IFNG (Interferon gamma), Homo sapiens

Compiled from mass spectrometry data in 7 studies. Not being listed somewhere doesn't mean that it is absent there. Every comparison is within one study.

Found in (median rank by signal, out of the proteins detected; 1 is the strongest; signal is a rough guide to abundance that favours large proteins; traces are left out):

• CHME3 cells	no. 530 of 3800 (1 study)
• T cells	no. 2400 of 3700 (1 study)
• MRC-5 cells	no. 3200 of 5900 (1 study)
• MRC-5 cells (Homo sapiens with Simian adenovirus Y25 with Severe acute respiratory syndrome coronavirus 2)	no. 3600 of 5900 (1 study)

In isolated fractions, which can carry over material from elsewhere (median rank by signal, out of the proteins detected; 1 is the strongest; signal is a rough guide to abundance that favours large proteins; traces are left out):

• primary NK cells, extracellular vesicles	no. 340 of 1700 (1 study)

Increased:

• cultured human brain endothelial cells; interferon gamma vs untreated: quantified only in Brain IFNγ (n=3)
• IL-2 expanded human MAIT cells isolated from blood and cultured; stimulation (anti-CD3/CD28, IL-12, IL-18, 18 h) vs IL-2 only: 140× (n=4)
• human NCI-H1944 lung adenocarcinoma cells; IFN-γ (48 h) vs no IFN-γ, both with PTP4A1 siRNA: 2.4× (n=3)